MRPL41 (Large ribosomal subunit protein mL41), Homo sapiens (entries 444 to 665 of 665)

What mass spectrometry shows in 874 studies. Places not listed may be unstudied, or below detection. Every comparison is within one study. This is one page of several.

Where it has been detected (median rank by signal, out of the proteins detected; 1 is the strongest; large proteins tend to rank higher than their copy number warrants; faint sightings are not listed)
* Hep3B2.1-7 cells | no. 3800 of 6600 (1 study)
* lung tumor | no. 3800 of 6600 (3 studies, 2400 to 4400)
* enteroids | no. 3700 of 6300 (1 study)
* MRC-5 cells (Homo sapiens with Simian adenovirus Y25 with Severe acute respiratory syndrome coronavirus 2) | no. 3600 of 5900 (1 study)
* U-937 cells | no. 3700 of 6100 (4 studies, 2500 to 4000)
* LS1034 cells | no. 4200 of 7900 (1 study)
* cancer cell lines | no. 3900 of 6900 (2 studies, 3800 to 4000)
* CD4+CCR6+ T cells | no. 3400 of 5000 (1 study)
* ERα-CALUX cells | no. 3300 of 4700 (1 study)
* SET-2 cells | no. 3700 of 5900 (1 study)
* articular chondrocytes | no. 4100 of 7200 (1 study)
* breast | no. 3900 of 6600 (2 studies, 3400 to 4500)
* iPSC-derived neural cells | no. 4400 of 8300 (1 study)
* A549-ACE2 cells (Homo sapiens with Severe acute respiratory syndrome coronavirus 2) | no. 3500 of 5200 (1 study)
* OCI-AML5 cells | no. 3800 of 5900 (1 study)
* MD55A3 cells | no. 4300 of 7700 (1 study)
* SNU-423 cells | no. 4000 of 6600 (1 study)
* liver sinusoidal endothelial cells | no. 4100 of 6800 (1 study)
* EOL-1 cells | no. 3800 of 5900 (1 study)
* intestinal epithelial cell monolayers | no. 3600 of 5500 (1 study)
* stem cell-derived cerebral organoids | no. 3700 of 5600 (1 study)
* RS4;11 cells | no. 3800 of 5800 (1 study)
* OE33 cells | no. 3700 of 5500 (1 study)
* A549-ACE2 cells | no. 3600 of 5100 (1 study)
* HEL92.1.7 cells | no. 3800 of 5800 (1 study)
* cervical squamous cell carcinoma cells | no. 4000 of 6300 (1 study)
* NALM-6 cells | no. 4500 of 8100 (1 study)
* Panc 10.05 cells | no. 3700 of 5500 (1 study)
* hepatic stellate cells | no. 4000 of 6400 (1 study)
* exocrine pancreas parenchyma | no. 3900 of 5900 (1 study)
* Merkel cell carcinoma xenograft tumor (Homo sapiens with Mus musculus) | no. 5200 of 11000 (1 study)
* Mono-Mac-6 cells | no. 3900 of 6000 (1 study)
* ML-2 cells | no. 3900 of 5800 (1 study)
* JeKo-1 cells | no. 3800 of 5500 (1 study)
* granulosa cells | no. 3900 of 5700 (1 study)
* iPSC-derived midbrain progenitor cells | no. 4200 of 6700 (1 study)
* MRC-5 cells | no. 4000 of 5900 (1 study)
* KG-1a cells | no. 4000 of 6000 (1 study)
* KG-1 cells | no. 4000 of 6000 (1 study)
* cultured breast cell line | no. 4400 of 6900 (1 study)
* cortical organoids | no. 4100 of 6100 (1 study)
* thoracic aorta | no. 4400 of 6800 (1 study)
* HFFF2 cells | no. 4400 of 6700 (1 study)
* melanoma | no. 4600 of 7300 (3 studies, 2300 to 4700)
* CD34+ hematopoietic stem/progenitor cells | no. 4500 of 7000 (1 study)
* synovial membrane | no. 4600 of 7000 (1 study)
* NCI-H1568 cells | no. 4600 of 7200 (1 study)
* fibroblasts (Homo sapiens with Human betaherpesvirus 5) | no. 4500 of 6900 (1 study)
* LM2 cells | no. 4800 of 7400 (1 study)
* head and neck squamous cell carcinoma tumor | no. 5400 of 9200 (1 study)
* HFFF2 cells (Homo sapiens with Human betaherpesvirus 5) | no. 4700 of 6800 (1 study)
* iPSC-derived astrocytes (Homo sapiens with JC polyomavirus) | no. 5200 of 7600 (1 study)

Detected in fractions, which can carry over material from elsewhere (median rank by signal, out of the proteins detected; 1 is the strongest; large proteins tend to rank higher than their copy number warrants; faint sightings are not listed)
* K562 cells, mitochondria soluble fraction | no. 110 of 2200 (1 study)
* HEK293T cells, mitochondria | no. 170 of 2800 (3 studies, 130 to 280)
* HEK293T cells, mitoribosomes | no. 80 of 580 (1 study)
* mammary epithelial cells, ribosomes | no. 100 of 880 (1 study)
* U2OS cells, mitochondrial membranes | no. 250 of 3600 (1 study)
* U2OS cells, mitochondria-enriched membranes | no. 280 of 3900 (1 study)
* HEK293F cells, microsomes | no. 350 of 3500 (1 study)
* induced pluripotent stem cells, mitochondria-enriched membranes | no. 360 of 3300 (1 study)
* HAP1 cells, mitochondria | no. 350 of 2700 (1 study)
* K562 cells, mitochondria insoluble fraction | no. 380 of 2700 (1 study)
* fibroblasts, mitochondria-enriched membranes | no. 470 of 3100 (1 study)
* HEK293 cells, mitochondria | no. 480 of 2900 (7 studies, 96 to 850)
* HCT116 cells, mitochondria | no. 560 of 2700 (1 study)
* BEAS-2B cells, cytoplasm | no. 780 of 3800 (1 study)
* umbilical vein endothelial cells, mitochondria | no. 680 of 2900 (1 study)
* pancreatic cancer cell lines, nucleus | no. 670 of 2800 (1 study)
* SK-N-AS cells, plasma membrane | no. 840 of 4400 (1 study)
* HEK293 cells, polysome fractions 9-10 | no. 720 of 2900 (1 study)
* K562 cells, mitochondria | no. 810 of 3100 (1 study)
* SK-N-BE(2)-C cells, plasma membrane | no. 1200 of 4900 (1 study)
* IMR-90 cells, insoluble fraction | no. 1700 of 7300 (1 study)
* engineered vascular tissue, ECM-enriched extract (guanidine) | no. 2000 of 7800 (1 study)

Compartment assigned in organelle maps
* mitochondrion | U2OS cells, Flp-In 293 cells, MRC-5 cells, fibroblasts, HFFF2 cells, liver, HEK293 cells, SGBS adipocytes, THP-1 cells, iNeurons, iPSC-CMs, CFBE41o- cells, A549 cells

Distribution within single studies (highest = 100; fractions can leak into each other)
* SK-BR-3 cells 100, LCC2 cells 67, HCC1954 cells 63, BT-549 cells 60, down to HCC1937 cells 45
* RS4;11 cells cell surface 100, BV-173 cells cell surface 85, EBV B lymphoblastoid cells cell surface 79, BEL-1 cells cell surface 66, down to REH cells cell surface 31
* SIG-M5 cells 100, HL-60 cells 95, SD-1 cells 93, MM6 cells 87, down to Kasumi-1 cells 17
* MN-60 cells 100, TANOUE cells 80, CCRF-SB cells 75, COG-LL-356h cells 74, down to LC4-1 cells 24
* TT cells 100, KYSE-270 cells 99, SU.86.86 cells 87, COR-L24 cells 39
* CAL-33 cells 100, SK-N-AS cells 83, HEK293T cells 77, Jurkat cells 46
* HuH-1 cells 100, HepG2 cells 93, HuH-6 cells 76, Huh7 cells 67, down to PLC/PRF/5 cells 50
* BLM cells 100, SK-MEL-147 cells 89, MCF7 cells 81, NCI-H1975 cells 81, down to LPS141 cells 48
* AsPC-1 cells 100, PANC-1 cells 95, HPAC cells 90, Panc 10.05 cells 44, down to SW1990 cells 14
* HuH-1 cells 100, HepG2 cells 93, Huh-6 cells 75, PH5CH-LTm cells 71, down to PLC/PRF/5 cells 49
* MCF10A cells 100, BT-549 cells 37, MDA-MB-231 cells 32
* fractions of HEK293T cells: whole 100, microsomes 51, SEC61b-positive ER membrane vesicles 31
* fractions of MDA-MB-231 cells: motile vesicles 100, blebbisomes 75, large extracellular vesicles 14, small extracellular vesicles 1

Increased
* 22Rv1 prostate cancer cells vs benign RWPE-1 cells, both in MEM, in human 22Rv1 prostate cancer cells vs human RWPE-1 benign prostate epithelial cells: 1.6x (n=3)
* dBET6-resistant vs parental, in human A1847 ovarian cancer cells: 1.5x (n=4)
* thalidomide-degrader-resistant vs parental, in human A1847 ovarian cancer cells: 2x (n=4)
* gemcitabine (20 nM, 24 h) vs untreated, in human A375 melanoma cells: 1.7x (n=3)
* HIV-1 and SARS-CoV-2 co-infection vs mock, in primary human brain astrocytes cultured from healthy cortical tissue: 1.3x (n=3)
* triple-negative breast tumor vs matched adjacent non-tumor tissue, in surgically resected breast tissue from patients with triple-negative breast cancer: 1.8x (n=9)
* 30 days of differentiation vs undifferentiated stem cells, in human neocortex-derived neuroepithelial stem cell cultures: 1.7x (n=3)
* 120 days of differentiation vs undifferentiated stem cells, in human neocortex-derived neuroepithelial stem cell cultures: 1.5x (n=2)
* rosiglitazone vs solvent control, in adipocytes differentiated in culture from stromal vascular fraction cells of human subcutaneous adipose tissue: 2.2x (n=7)
* BRG1 knockout after 8 months vs early time point, in human HCT116 colorectal cancer cells: 1.3x (n=2)
* MFN2-FLAG re-expression vs MFN2 knockout, in human HEK293 cells: 1.6x (n=5)
* narciclasine (24 h) vs DMSO, in human HMC3 microglial cells: 1.6x (n=3)
* replicative senescent vs proliferative, in NP-40-insoluble fraction of human IMR90 lung fibroblasts: 1.6x (n=4)
* Inflachromene (5 days) vs untreated, in proliferative early-passage human IMR90 lung fibroblasts: 1.7x (n=3)
* iPSC 201B7 vs parental dermal fibroblasts, in human induced pluripotent stem cells 201B7 vs human dermal fibroblasts HDF1388 in culture: 2.2x (n=3)
* day 5 vs day 3 of doxycycline-induced NGN3 differentiation, in human NGN3-inducible iPSC-derived neurons (NGN3m line) differentiated in culture: 1.6x (n=3)
* day 7 of differentiation vs day 0 iPSCs, in human Ff-I01 iPSCs differentiated into hepatocyte-like cells in 2D culture: 1.3x (n=3)
* day 13 of differentiation vs day 0 iPSCs, in human Ff-I01 iPSCs differentiated into hepatocyte-like cells in 2D culture: 1.6x (n=3)
* day 17 of differentiation vs day 0 iPSCs, in human Ff-I01 iPSCs differentiated into hepatocyte-like cells in 2D culture: 2.5x (n=2)
* day 21 of differentiation vs day 0 iPSCs, in human Ff-I01 iPSCs differentiated into hepatocyte-like cells in 2D culture: 1.7x (n=3)
* RUNX1 depletion vs control, in RNA-crosslinked protein interphase (OOPS) from human KU812 cells: 1.5x (n=3)
* hepatocellular carcinoma tumor vs adjacent non-tumor tissue, in liver tissue from patients with hepatocellular carcinoma: 2.2x (n=124)
* MALAT1 knockdown vs negative control, in human LM3 hepatocellular carcinoma cells: quantified only in MALAT1 knockdown (n=3)
* LNCaP prostate cancer cells vs benign RWPE-1 cells, both in MEM, in human LNCaP prostate cancer cells vs human RWPE-1 benign prostate epithelial cells: 1.7x (n=3)
* formalin-fixed paraffin-embedded vs fresh frozen preservation, in WHO grade I meningioma tumour tissue from patients: 2.1x (n=8)
* E14 (1 µM, 18 h) vs DMSO, in human MM.1S multiple myeloma cells: 1.9x (n=4)
* day 59 duct-like organoids vs day 13 pancreatic progenitors, in pancreatic cells differentiated in vitro from human embryonic stem cell line HUES8: 1.4x (n=3)
* 500 nM brequinar (7 days) vs DMSO, in human PaTu-8902 pancreatic cancer cells: 1.4x (n=3)
* TA shRNA knockdown vs no knockdown, both with doxycycline for 9 days, in human WaGa Merkel cell carcinoma cells: quantified only in TA knockdown (n=3)

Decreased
* PeS-9 (4 µM, 48 h) vs DMSO vehicle, in human 22Rv1 prostate cancer cells: 1.7x (n=3)
* TGS1 knockdown vs control shRNA, in human acute myeloid leukaemia cells: 1.6x (n=3)
* LPS (24 h) vs untreated, in differentiated polarized monolayers of human ARPE-19 cells: 2.5x (n=3)
* osteogenic induction for 14 days vs growth medium (day 0), mock control cells, in human ASC/TERT1 adipose-derived mesenchymal stem cells carrying an empty vector: 2.2x (n=3)
* BT-549 triple-negative breast cancer cells vs non-tumorigenic MCF-10A cells, in human BT-549 breast cancer cells vs human MCF-10A breast epithelial cells: 2.7x (n=9)
* SARS-CoV-2 infection (24 h) vs mock, in human Calu-3 cells: 1.3x (n=3)
* IMT1 (48 h) vs untreated, in cultured human cancer cells: 2.2x (n=5)
* IMT1 (96 h) vs untreated, in cultured human cancer cells: 3.5x (n=5)
* hESC-macrophage engraftment vs no macrophages, day 3, in engineered cardiac microtissues from human embryonic stem cell-derived cardiomyocytes and fibroblasts: 1.6x (n=7)
* hESC-macrophage engraftment vs no macrophages, day 14, in engineered cardiac microtissues from human embryonic stem cell-derived cardiomyocytes and fibroblasts: 1.5x (n=9)
* day 43 vs day 0 of differentiation, in human cerebral organoids derived from stem cells: 1.5x (n=4)
* day 70 vs day 0 of differentiation, in human cerebral organoids derived from stem cells: 2x (n=4)
* day 120 vs day 0 of differentiation, in human cerebral organoids derived from stem cells: 2.2x (n=4)
* cortical organoids (IDMA medium) vs undifferentiated iPSCs, in 10-week cortical organoids differentiated from human induced pluripotent stem cells vs human induced pluripotent stem cells (UCLiOO017-A-1 line): 2.2x (n=3)
* 20 µM berberine vs DMSO control, in human DLD-1 colon cancer cells: 3.7x (n=3, technical repeats)
* ATP5MG-tFT expression vs no fusion protein, in human HEK293 Flp-In T-REx cells: 1.7x (n=4)
* GTPBP8 knockout vs wild type, in mitochondria isolated from human HEK293 cells: 1.8x (n=3)
* MFN2 knockout vs wild type, in human HEK293 cells: 1.8x (n=5)
* COX6B1 knockout vs wild type, in human HEK293 cells: 2.1x (n=3)
* ATP5F1B knockout vs wild type, in human HEK293 cells: 2.3x (n=3)
* doxycycline-induced AFG3L2 E408Q vs uninduced (DMSO), in human HEK cells with inducible His-tagged AFG3L2: 1.5x (n=5)
* doxycycline-induced SPG7 E409Q vs uninduced (DMSO), in human HEK cells with inducible His-tagged SPG7: 2.1x (n=5)
* chronic heat stress 39 °C for 1 day vs 37 °C, Hsp90α knockout, in human HEK293T cells: 1.6x (n=3)
* chronic heat stress 39 °C for 4 days vs 37 °C, Hsp90α knockout, in human HEK293T cells: 2x (n=3)
* chronic heat stress 39 °C for 4 days vs 37 °C, Hsp90β knockout, in human HEK293T cells: 1.7x (n=3)
* day 12 of hepatogenic differentiation vs day 0 undifferentiated, in human induced pluripotent stem cells undergoing hepatogenic differentiation: 1.5x (n=4)
* HNF4A DNA-binding domain deletion vs wild type, at day 9, in hepatic progenitor cells (day 9 of differentiation) derived from human embryonic stem cells: 1.6x (n=4)
* HNF4A DNA-binding domain deletion vs wild type, at day 16, in immature hepatocytes (day 16 of differentiation) derived from human embryonic stem cells: 1.8x (n=4)
* elesclomol with CuCl2 vs vehicle (DMSO), in human HT-1080 fibrosarcoma cells: 1.3x (n=3)
* 25 µM mitragynine (24 h) vs DMSO vehicle, in human HT-29 colorectal adenocarcinoma cells: 1.9x (n=5)
* 50 µM mitragynine (24 h) vs DMSO vehicle, in human HT-29 colorectal adenocarcinoma cells: 2.2x (n=5)
* SARS-CoV infection (24 h) vs mock, in human Huh7 hepatoma cells: 1.5x (n=3)
* SARS-CoV infection (48 h) vs mock, in human Huh7 hepatoma cells: 1.4x (n=3)
* day 7 vs day 0 of differentiation, in human imBMEP-A immortalized bone marrow erythroid progenitor cells: 1.9x (n=8)
* hydrogen peroxide (2 h, lysed 24 h later) vs untreated, in proliferative early-passage human IMR90 lung fibroblasts: 2.2x (n=3)
* day 1 vs day 0 of neuronal differentiation, in H9 human embryonic stem cells differentiating into induced neurons by NGN2 induction: 1.6x (n=2)
* day 2 vs day 0 of neuronal differentiation, in H9 human embryonic stem cells differentiating into induced neurons by NGN2 induction: 1.4x (n=2)
* day 4 vs day 0 of neuronal differentiation, in H9 human embryonic stem cells differentiating into induced neurons by NGN2 induction: 1.4x (n=2)
* day 6 vs day 0 of neuronal differentiation, in H9 human embryonic stem cells differentiating into induced neurons by NGN2 induction: 1.6x (n=2)
* day 12 vs day 0 of neuronal differentiation, in H9 human embryonic stem cells differentiating into induced neurons by NGN2 induction: 1.8x (n=2)
* HSV-1 (MOI 1, 5 days) vs mock infection, in human iPSC-derived (KOLF2.1J) neurons differentiated for 21 days: 1.8x (n=3)
* MYLIP knockdown vs non-targeting control, in lysosomes isolated by Lyso-IP from human K562 CRISPRi cells (total lysosomal extract): 1.4x (n=3)
* GC7 vs untreated, in human LNCaP prostate cancer cells: 2.8x (n=3)
* day 15 of differentiation vs day 0, wild type, in human LUHMES cells differentiated towards neurons in culture: 2.6x (n=3)
* long-term estrogen-deprived (LTED) vs parental, both serum-starved and unstimulated, in human MCF7 breast cancer cells: 1.7x (n=3)
* long-term estrogen-deprived (LTED) cells in their own estrogen-free medium vs parental cells in normal medium, in human MCF7 breast cancer cells: 1.6x (n=3)
* long-term estrogen deprivation vs parental regular medium, in human MCF7 breast cancer cells: 1.5x (n=3)
* Melbourne Medium vs conventional DMEM, both in 2D culture, in human MDA-MB-231 breast cancer cells: 1.6x (n=4)
* TR-57 (150 nM, 48 h) vs DMSO vehicle, in human MDA-MB-231 triple-negative breast cancer cells: 4.6x (n=11)
* MDA-MB-231 triple-negative breast cancer cells vs non-tumorigenic MCF-10A cells, in human MDA-MB-231 breast cancer cells vs human MCF-10A breast epithelial cells: 3.2x (n=9)
* 100 nM crenolanib vs DMSO control, in human MOLM-14 acute myeloid leukemia cells: 1.6x (n=3)
* crenolanib plus HPI-1 combination vs DMSO control, in human MOLM-14 acute myeloid leukemia cells: 1.3x (n=3)
* BCL2 inhibitor (72 h) vs DMSO, in human high-grade serous ovarian cancer cells: 2.7x (n=3)
* doxycycline-induced EWSR1-FLI1 knockdown vs untreated, in human RD-ES Ewing sarcoma cells with doxycycline-inducible EWSR1-FLI1 shRNA: 1.6x (n=3)
* day 3 vs day 0 of neuronal induction, 2D culture, in human ReNcell neural stem cells differentiated into neurons: 1.4x (n=2)
* day 8 vs day 0 of neuronal induction, 2D culture, in human ReNcell neural stem cells differentiated into neurons: 1.7x (n=2)
* day 18 vs day 0 of neuronal induction, 2D culture, in human ReNcell neural stem cells differentiated into neurons: 1.5x (n=2)
* day 8 vs day 0 of neuronal induction, 3D culture, in human ReNcell neural stem cells differentiated into neurons: 1.6x (n=2)
* day 18 vs day 0 of neuronal induction, 3D culture, in human ReNcell neural stem cells differentiated into neurons: 1.8x (n=2)
* palbociclib alone (enlarged) vs palbociclib plus Torin1 for 6 days, in human RPE1 cells arrested in G1 with palbociclib: 1.4x (n=3)
* 10 µM TBBPA vs DMSO (8 days), in in vitro differentiated human SGBS adipocytes: 2.6x (n=4)
* 500 nM decitabine vs untreated, in human SKOV3-IP1 ovarian cancer cells: 1.5x (n=3)
* DON vs untreated, in human U1 promonocytic cells latently infected with HIV-1: 1.5x (n=3)
* DON plus prostratin vs untreated, in human U1 promonocytic cells latently infected with HIV-1: 1.6x (n=3)

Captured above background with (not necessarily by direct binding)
* GFP-ELOF1 pull-down vs GFP alone, untreated, in GFP pull-downs from chromatin-enriched fractions of human cells: quantified only in ELOF1 (n=4)
* Sid bait pull-down vs resin without bait, monensin-treated cells, in Sid-bait resin pull-downs from human cultured cells: 3x (n=3)
* FLAG-DICER pull-down vs empty vector pull-down, both with control siRNA, in anti-FLAG pull-downs from human cultured cells: quantified only in DICER siCTRL (n=3)
* BirA*-ARGLU1 pull-down vs BirA* alone, both vehicle-treated, in BioID streptavidin pull-downs of BirA*-ARGLU1 from human Flp-In T-REx 293 cells vs streptavidin pull-downs of BirA* control from human Flp-In T-REx 293 cells: 70x (n=2)
* BirA*-GR pull-down vs BirA* alone, both with dexamethasone, in BioID streptavidin pull-downs of BirA*-GR from human Flp-In T-REx 293 cells vs streptavidin pull-downs of BirA* control from human Flp-In T-REx 293 cells: 34x (n=2)
* BirA*-GR pull-down vs BirA* alone, both vehicle-treated, in BioID streptavidin pull-downs of BirA*-GR from human Flp-In T-REx 293 cells vs streptavidin pull-downs of BirA* control from human Flp-In T-REx 293 cells: 11x (n=2)
* hnRNP U immunoprecipitation vs control IgG, in immunoprecipitates from cytoplasmic extracts of human HCT116 cells: quantified only in hnRNP U IP (n=4)
* UV crosslinked vs non-crosslinked, in poly(A) RNA-bound proteins from mitochondria isolated from 4-thiouridine-labelled human HEK293e cells: quantified only in crosslinked (n=3)
* KAT6A wild-type pull-down vs GFP alone, in anti-FLAG pull-downs from human HEK293 cells stably expressing FLAG-HA-tagged proteins: quantified only in KAT6A wild-type (n=2)
* MTS-APEX2 labelling pull-down vs negative control, in streptavidin pull-downs of biotin-labelled proteins from human HEK293 cells expressing mitochondrial matrix-targeted APEX2: quantified only in MTS-APEX2 (n=3)
* TurboID-RNF10 (24 h) pull-down vs TurboID-eGFP (6 h induction) pull-down, in streptavidin pull-downs of biotinylated proteins from human HEK293 Flp-In cells expressing TurboID-RNF10 vs streptavidin pull-downs of biotinylated proteins from human HEK293 Flp-In cells expressing TurboID-eGFP: 2.8x (n=3)
* NDUFAB1-FLAG pull-down vs wild-type control pull-down, in anti-FLAG pull-downs from human HEK293T cells: 4.5x (n=3)
* GTPBP5::FLAG pull-down vs control HEK293T FLAG pull-down, in anti-FLAG pull-downs from mitochondria of human HEK293T Flp-In T-REx cells: 7.3x (n=2)
* H1.2 pull-down vs empty beads, in Strep-Tactin pull-downs from human HEK293T cell lysate: 58x (n=3)
* GPER1-APEX2 proximity labelling vs APEX2-NES control, in streptavidin pull-downs of biotinylated proteins from human HEK293T cells transiently expressing APEX2 fusion proteins: 2.5x (n=3)
* GPER1-APEX2 with estradiol vs APEX2-NES control, in streptavidin pull-downs of biotinylated proteins from human HEK293T cells transiently expressing APEX2 fusion proteins: 2.9x (n=3)
* Flag-YTHDC1 pull-down vs empty vector pull-down, in anti-FLAG pull-downs from human HEK293T cells: 3.9x (n=3)
* HA-tagged IGF2BP2 pull-down vs empty-vector control pull-down, mock-infected, in anti-HA pull-downs from human Huh7.5 hepatoma cells: quantified only in IGF2BP2 mock (n=5)
* HA-tagged IGF2BP2 pull-down vs empty-vector control pull-down, Zika virus-infected, in anti-HA pull-downs from human Huh7.5 hepatoma cells: quantified only in IGF2BP2 ZIKV (n=5)
* MBD3-3xFLAG pull-down vs untagged control pull-down, in anti-FLAG pull-downs from nuclear extract of human induced pluripotent stem cells: quantified only in MBD3-FLAG (n=3)
* HOTAIR probe pull-down vs LacZ probe pull-down, in ChIRP pull-downs with HOTAIR probes from UV-crosslinked human MCF7 cells vs ChIRP pull-downs with LacZ control probes from UV-crosslinked human MCF7 cells: quantified only in HOTAIR (n=3)
* ERα pull-down vs IgG, both DMSO-treated, in RIME pull-downs from human MCF-7 cells: quantified only in ER DMSO (n=4)
* ERα pull-down vs IgG, both dTRIM24-treated, in RIME pull-downs from human MCF-7 cells: quantified only in ER dTRIM24 (n=4)
* anti-ER pull-down vs rabbit IgG, both Nutlin-treated, in RIME pull-downs from human MCF7 cells: quantified only in ER Nutlin (n=4)
* nuclear HSL immunoprecipitation vs IgG control, in nuclear anti-HSL immunoprecipitates from human preadipocytes vs nuclear anti-IgG immunoprecipitates from human preadipocytes: quantified only in HSL IP (n=3)
* Flag-VHL pull-down vs control pull-down, in anti-FLAG pull-downs from human RCC4 cells: quantified only in Flag-VHL (n=3)
* NS2B BioID vs negative control, in BioID proximity-labelled proteins from human T-REx HEK293 cells: 3.4x (n=4)
* NS4A BioID vs negative control, in BioID proximity-labelled proteins from human T-REx HEK293 cells: 4.3x (n=4)
* NS5 BioID vs negative control, in BioID proximity-labelled proteins from human T-REx HEK293 cells: 3.9x (n=4)
* TurboID-Δ133p53β pull-down vs TurboID alone, in streptavidin pull-downs from human U2OS Flp-In T-REx cells expressing TurboID fusions, induced with tetracycline for 24 h: 2.2x (n=3)

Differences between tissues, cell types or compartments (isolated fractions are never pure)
* membrane/organelle fraction vs cytosol, resting cells, in Homo sapiens CD4+ T cells: 7.2x higher (n=3)
* cultured fibroblasts vs cultured keratinocytes, in Homo sapiens: 2.2x lower (n=5)
* nuclear fraction vs cytoplasmic fraction, in Homo sapiens HEK293F cells: 1.8x higher (n=4)
* microsomes vs cell lysate, in human HEK293T cells expressing cleavable epitope-tagged REEP5: 1.7x lower (n=3)
* microsomes vs cell lysate, in human HEK293T cells expressing cleavable epitope-tagged SEC61b: 2x lower (n=3)
* HT-29 cells vs iPSCs, in Homo sapiens: 1.6x higher (n=3)
* neurites vs somata, wild-type ZNF804A, in Homo sapiens iPSC-derived cortical neurons: 1.9x lower (n=5)
* MoVes vs small EVs, in extracellular vesicles from human MDA-MB-231 breast cancer cells: 75x higher (n=3)
* nucleus vs cytosol, in human neural stem cells: 1.5x lower (n=4)
* islets vs exocrine tissue, non-pregnant, in Homo sapiens: 1.6x higher (n=6)
* PC3 vs 22RV1 cells, both vehicle controls in full medium, in Homo sapiens: 4x lower (n=2)